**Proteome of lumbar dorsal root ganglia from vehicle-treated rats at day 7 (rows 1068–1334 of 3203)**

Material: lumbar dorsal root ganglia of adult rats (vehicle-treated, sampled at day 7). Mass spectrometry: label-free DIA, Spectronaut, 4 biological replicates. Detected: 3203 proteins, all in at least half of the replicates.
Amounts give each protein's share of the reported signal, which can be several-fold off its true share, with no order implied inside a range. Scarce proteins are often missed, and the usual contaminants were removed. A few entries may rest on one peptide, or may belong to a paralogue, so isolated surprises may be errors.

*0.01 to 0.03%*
- A0A0U1RRT8 – Septin 6
- Abca9 – ATP-binding cassette subfamily A member 9
- Abhd4 – Abhydrolase domain containing 4 (Predicted)
- Acot9 – Acyl-CoA thioesterase 9
- Acsf2 – Medium-chain acyl-CoA ligase ACSF2, mitochondrial
- Acyp1 – Acylphosphatase
- Adam10 – Disintegrin and metalloproteinase domain-containing protein 10
- Adss – Adenylosuccinate synthetase isozyme 2
- Aifm1 – Apoptosis-inducing factor 1, mitochondrial
- Aimp2 – Aminoacyl tRNA synthase complex-interacting multifunctional protein 2
- Aip – AH receptor-interacting protein
- Alcam – CD166 antigen
- Alyref – Aly/REF export factor
- Ambp – Protein AMBP
- Amph – Amphiphysin
- Ap1m1 – AP-1 complex subunit mu-1
- Api5 – Api5 protein
- Arl3 – ADP-ribosylation factor-like protein 3
- Arl6ip5 – PRA1 family protein 3
- Armc10 – Armadillo repeat-containing protein 10
- Atp2a3 – Sarcoplasmic/endoplasmic reticulum calcium ATPase 3
- Atp6v1e1 – ATPase, H+ transporting, V1 subunit E isoform 1, isoform CRA_a
- Atxn2 – Ataxin 2
- Bag3 – Bcl2-associated athanogene 3
- Bcat2 – Branched-chain-amino-acid aminotransferase, mitochondrial
- Blmh – Bleomycin hydrolase
- Blvra – Biliverdin reductase A
- Bub3 – BUB3 mitotic checkpoint protein
- C4 – Complement C4
- Ca2 – Carbonic anhydrase 2
- Ca3 – Carbonic anhydrase 3
- Cadps – Calcium-dependent secretion activator 1
- Capn1 – Calpain-1 catalytic subunit
- Cavin2 – Caveolae-associated protein 2
- Cavin3 – Caveolae-associated protein 3
- Cd48 – CD48 antigen
- Cdh1 – Cadherin-1
- Cdk5 – Cyclin-dependent kinase 5
- Cds2 – Phosphatidate cytidylyltransferase 2
- Chdh – Choline dehydrogenase, mitochondrial
- Cisd2 – CDGSH iron sulfur domain 2
- Clip2 – CAP-Gly domain-containing linker protein 2
- Cops3 – COP9 signalosome complex subunit 3
- Coro1b – Coronin
- Coro7 – Coronin-7
- Cpne3 – Copine 3
- Cpt1a – Carnitine O-palmitoyltransferase 1, liver isoform
- Crmp1 – Dihydropyrimidinase-related protein 1
- Csde1 – Cold shock domain-containing protein E1
- Ctnnd1 – Catenin (Cadherin associated protein), delta 1 (Predicted), isoform CRA_a
- Ctsa – Carboxypeptidase
- Ctsl – Procathepsin L
- Cyb5r1 – NADH-cytochrome b5 reductase 1
- Cyb5r2 – NADH-cytochrome b5 reductase 2
- Cyfip1 – Cytoplasmic FMR1-interacting protein
- Cyp51a1 – Lanosterol 14-alpha demethylase
- Dbn1 – Drebrin
- Dctn4 – Dynactin subunit 4
- Ddhd2 – DDHD domain-containing 2
- Ddx6 – DEAD-box helicase 6
- Dgkz – Diacylglycerol kinase zeta
- Dhx30 – ATP-dependent RNA helicase DHX30
- Dnaja3 – DnaJ heat shock protein family (Hsp40) member A3
- Dnajb2 – DnaJ heat shock protein family (Hsp40) member B2
- Dnpep – Aspartyl aminopeptidase
- Dpp3 – Dipeptidyl peptidase 3
- Dst – Dystonin
- Dync1i1 – Cytoplasmic dynein 1 intermediate chain 1
- Dync1li2 – Cytoplasmic dynein 1 light intermediate chain 2
- Eef1e1 – Eukaryotic translation elongation factor 1 epsilon 1
- Eif2s2 – Eukaryotic translation initiation factor 2 subunit beta
- Eif2s3y – Eukaryotic translation initiation factor 2 subunit 3, Y-linked
- Eif3c – Eukaryotic translation initiation factor 3 subunit C
- Eif3d – Eukaryotic translation initiation factor 3 subunit D
- Eif3e – Eukaryotic translation initiation factor 3 subunit E
- Eif3i – Eukaryotic translation initiation factor 3 subunit I
- Eif4e – Eukaryotic translation initiation factor 4E
- Elavl1 – ELAV-like protein 1
- Elavl4 – ELAV-like protein 4
- Elmo1 – Engulfment and cell motility 1
- Eloc – Elongin-C
- Emc1 – ER membrane protein complex subunit 1
- Eml1 – Echinoderm microtubule-associated protein-like 1
- Eml2 – Echinoderm microtubule-associated protein-like 2
- Etfdh – Electron transfer flavoprotein-ubiquinone oxidoreductase, mitochondrial
- F2 – Prothrombin
- Fam162a – Protein FAM162A
- Farsa – Phenylalanine--tRNA ligase alpha subunit
- Fhl1 – Four and a half LIM domains protein 1
- Fis1 – Mitochondrial fission 1 protein
- Fkbp9 – Peptidyl-prolyl cis-trans isomerase FKBP9
- Flot1 – Flotillin-1
- Folh1 – Glutamate carboxypeptidase 2
- Fundc2 – FUN14 domain-containing 2
- Fus – FUS RNA-binding protein
- Get4 – Golgi to ER traffic protein 4
- Glg1 – Golgi apparatus protein 1
- Glrx5 – Glutaredoxin 5
- Gmpr – GMP reductase
- Gnai3 – Guanine nucleotide-binding protein G(i) subunit alpha-3
- Gnas – Guanine nucleotide-binding protein G(s) subunit alpha isoforms short
- Gnl1 – Guanine nucleotide-binding protein-like 1
- Gorasp2 – Golgi reassembly-stacking protein 2
- Gpd1 – Glycerol-3-phosphate dehydrogenase [NAD(+)], cytoplasmic
- Gpd2 – Glycerol-3-phosphate dehydrogenase, mitochondrial
- Gpx3 – Glutathione peroxidase 3
- Gsr – Glutathione reductase
- Gstm5 – Glutathione S-transferase Mu 5
- Hdac2 – Histone deacetylase
- Hebp1 – Hebp1 protein
- Hmga1 – High mobility group protein HMG-I/HMG-Y
- Hnrnpr – Heterogeneous nuclear ribonucleoprotein R
- Hsd17b12 – Very-long-chain 3-oxoacyl-CoA reductase
- Idh3g – Isocitrate dehydrogenase [NAD] subunit gamma 1, mitochondrial
- Ilf2 – Ilf2 protein
- Ilf3 – Interleukin enhancer-binding factor 3
- Itgav – Integrin subunit alpha V
- Itih3 – Inter-alpha-trypsin inhibitor heavy chain H3
- Jam3 – Junctional adhesion molecule C
- Khsrp – Far upstream element-binding protein 2
- Klc2 – Kinesin light chain 2
- Kras – GTPase KRas
- Lama5 – Laminin subunit alpha 5
- Lamp1 – Lysosome-associated membrane glycoprotein 1
- Lin7c – Protein lin-7 homolog C
- Lnpep – Leucyl-cystinyl aminopeptidase
- Lnpk – Limb and neural patterns
- LOC681410 – Heterogeneous nuclear ribonucleoprotein A0
- Lrpap1 – Alpha-2-macroglobulin receptor-associated protein
- Lsm12 – LSM12 homolog
- Luc7l2 – LUC7-like 2 (S. cerevisiae)
- Magee1 – Melanoma-associated antigen E1
- Magoh – Protein mago nashi homolog
- Manf – Mesencephalic astrocyte-derived neurotrophic factor
- Map4k4 – Mitogen-activated protein kinase kinase kinase kinase 4
- Mapre1 – Microtubule-associated protein RP/EB family member 1
- Mapre2 – Microtubule-associated protein RP/EB family member 2
- Mat2a – S-adenosylmethionine synthase
- Me2 – Malic enzyme
- Mecp2 – Methyl-CpG-binding protein 2
- Mesd – LRP chaperone MESD
- Mgst3 – Microsomal glutathione S-transferase 3
- Mpst – 3-mercaptopyruvate sulfurtransferase
- Msra – Mitochondrial peptide methionine sulfoxide reductase
- Mt-nd4 – NADH-ubiquinone oxidoreductase chain 4
- Mtap – S-methyl-5'-thioadenosine phosphorylase
- Mtch1 – Mitochondrial carrier 1
- Mtor – Serine/threonine-protein kinase mTOR
- Myef2 – Myelin expression factor 2
- Myg1 – MYG1 exonuclease
- Myo15a – Myosin XVA
- Myo18a – Myosin XVIIIa
- Myo1b – Unconventional myosin-Ib
- Myo5a – Unconventional myosin-Va
- Nae1 – NEDD8-activating enzyme E1 regulatory subunit
- Nans – N-acetylneuraminate synthase
- Naprt – Nicotinate phosphoribosyltransferase
- Naxe – NAD(P)H-hydrate epimerase
- Ncdn – Neurochondrin
- Ndufa11 – NADH dehydrogenase [ubiquinone] 1 alpha subcomplex subunit 11
- Ndufa6 – NADH dehydrogenase [ubiquinone] 1 alpha subcomplex subunit 6
- Ndufb4 – NADH:ubiquinone oxidoreductase subunit B4
- Ndufb7 – NADH dehydrogenase (Ubiquinone) 1 beta subcomplex, 7 (Predicted)
- Ndufs4 – NADH dehydrogenase [ubiquinone] iron-sulfur protein 4, mitochondrial
- Ndufv3 – NADH dehydrogenase (Ubiquinone) flavoprotein 3-like, isoform CRA_a
- Nebl – Nebulette
- Niban2 – Protein Niban 2
- Nipsnap1 – 4-nitrophenylphosphatase domain and non-neuronal SNAP25-like protein homolog 1 (C. elegans), isoform CRA_b
- Nme3 – Nucleoside diphosphate kinase
- Nptn – Neuroplastin
- Nucb2 – Nucleobindin-2
- Nudt5 – ADP-sugar pyrophosphatase
- P20767 – Ig lambda-2 chain C region
- Pacsin2 – Protein kinase C and casein kinase substrate in neurons 2 protein
- Pak2 – Serine/threonine-protein kinase PAK 2
- Pald1 – Phosphatase domain-containing, paladin 1
- Pcmt1 – Protein-L-isoaspartate(D-aspartate) O-methyltransferase
- Pdcd5 – Programmed cell death 5
- Pdcd6 – Programmed cell death protein 6
- Pdlim4 – PDZ and LIM domain protein 4
- Pf4 – Platelet factor 4
- Pitpna – Phosphatidylinositol transfer protein alpha isoform
- Plcb3 – 1-phosphatidylinositol 4,5-bisphosphate phosphodiesterase beta-3
- Plcd1 – 1-phosphatidylinositol 4,5-bisphosphate phosphodiesterase delta-1
- Pmm2 – Phosphomannomutase
- Por – NADPH--cytochrome P450 reductase
- Preb – Guanine nucleotide-exchange factor SEC12
- Prkaa1 – 5'-AMP-activated protein kinase catalytic subunit alpha-1
- Prkra – Interferon-inducible double-stranded RNA-dependent protein kinase activator A
- Prnp – Major prion protein
- Prpf19 – Pre-mRNA-processing factor 19
- Prxl2a – Peroxiredoxin-like 2A
- Psmb5 – Proteasome subunit beta
- Psmb6 – Proteasome subunit beta type-6
- Psmc4 – 26S proteasome regulatory subunit 6B
- Psmd2 – 26S proteasome non-ATPase regulatory subunit 2
- Psmd3 – Proteasome (Prosome, macropain) 26S subunit, non-ATPase, 3
- Psmd4 – Antisecretory factor
- Psmd5 – Proteasome (Prosome, macropain) 26S subunit, non-ATPase, 5 (Predicted), isoform CRA_a
- Psme2 – Proteasome activator complex subunit 2
- Ptdss1 – Phosphatidylserine synthase 1
- Purg – Purine-rich element-binding protein G
- Rab4a – Ras-related protein Rab-4A
- Rab5b – RAB5B, member RAS oncogene family
- Rala – Ras-related protein Ral-A
- Raly – RALY heterogeneous nuclear ribonucleoprotein
- Rap1b – Ras-related protein Rap-1b
- Rbfox2 – RNA binding protein fox-1 homolog 2
- Rbm14 – RCG48334, isoform CRA_e
- Rbms3 – RNA-binding motif, single stranded-interacting protein 3
- Rcn2 – Reticulocalbin-2
- Rem2 – GTP-binding protein REM 2
- Rheb – GTP-binding protein Rheb
- RT1-A1 – RT1 class Ia, locus A1
- Rtca – RNA 3'-terminal phosphate cyclase
- Ruvbl1 – RuvB-like 1
- Ruvbl2 – RuvB-like helicase
- S100b – Protein S100-B
- Safb – Scaffold attachment factor B1
- Sarnp – SAP domain-containing ribonucleoprotein
- Sbspon – Similar to RPE-spondin (Predicted)
- Scamp1 – Secretory carrier-associated membrane protein 1
- Sec23a – Protein transport protein SEC23
- Sec24c – SEC24 homolog C, COPII coat complex component
- Sec61a2 – Sec61 translocon alpha 2 subunit
- Sf3b3 – Splicing factor 3b, subunit 3
- Sgtb – Small glutamine-rich tetratricopeptide repeat-containing protein beta
- Sh3bgrl3 – SH3 domain-binding glutamic acid-rich-like protein 3
- Shmt2 – Serine hydroxymethyltransferase
- Slc44a1 – Choline transporter-like protein 1
- Smad9/Smad2/Smad3 – Mothers against decapentaplegic homolog 9
- Snrnp70 – Small nuclear ribonucleoprotein U1 subunit 70
- Snrpb/Snrpn – Small nuclear ribonucleoprotein-associated protein B
- Snrpd1 – Small nuclear ribonucleoprotein Sm D1
- Snta1 – Snta1 protein
- Snx1 – Sorting nexin-1
- Snx12 – Sorting nexin 12
- Stat1 – Signal transducer and activator of transcription
- Stat3 – Signal transducer and activator of transcription 3
- Stk39 – STE20/SPS1-related proline-alanine-rich protein kinase
- Strap – Serine-threonine kinase receptor-associated protein
- Stt3a – STT3 oligosaccharyltransferase complex catalytic subunit A
- Suclg2 – Succinate--CoA ligase
- Sugt1 – Protein SGT1 homolog
- Surf4 – Surfeit 4
- Tacc1 – Transforming, acidic coiled-coil-containing protein 1
- Tbca – Tubulin-specific chaperone A
- Thop1 – Thimet oligopeptidase
- Tm9sf3 – Transmembrane 9 superfamily member
- Tmed2 – Transmembrane emp24 domain-containing protein 2
- Tmod1 – Tropomodulin-1
- Tmx4 – Thioredoxin domain containing 13
- Tollip – Toll-interacting protein
- Tomm34 – Mitochondrial import receptor subunit TOM34
- Tra2b – Transformer-2 protein homolog beta
- Trap1 – Heat shock protein 75 kDa, mitochondrial
- Trim2 – Tripartite motif-containing protein 2
- Trim3 – Tripartite motif protein 3, isoform CRA_a
- Twf1 – Twinfilin-1
- Txndc17 – Thioredoxin domain-containing 17
- Ufd1 – Ubiquitin recognition factor in ER-associated degradation protein 1
- Uqcrb – Cytochrome b-c1 complex subunit 7
- Vamp4 – Vesicle-associated membrane protein 4
- Wasf2 – WASP family member 2
- Wdr5 – WD repeat-containing protein 5
- Wdr77 – Methylosome protein WDR77
- Zdhhc17 – Palmitoyltransferase ZDHHC17